**Smo – Protein smoothened, Mus musculus [P56726]**

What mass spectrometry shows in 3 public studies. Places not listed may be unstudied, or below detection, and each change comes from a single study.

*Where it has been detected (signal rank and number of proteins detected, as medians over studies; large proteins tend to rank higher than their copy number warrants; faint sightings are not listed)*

- urine  rank 1100 of 2000 (1 study)

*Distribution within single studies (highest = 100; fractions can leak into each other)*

- fractions of 4T1 cells: motile vesicles 100, 2800 g pellet 54, large extracellular vesicles 33, small extracellular vesicles 25, down to blebbisomes 25

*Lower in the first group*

- anti-THSD7A IgG vs control IgG, in wild-type mice, in isolated glomeruli of mice: 2.4× (n=7)

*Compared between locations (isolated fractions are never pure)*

- MoVes vs small EVs, in extracellular vesicles from mouse 4T1 breast cancer cells: 4.4× higher (n=3)
- MoVes vs large EVs, in extracellular vesicles from mouse 4T1 breast cancer cells: 2.6× higher (n=3)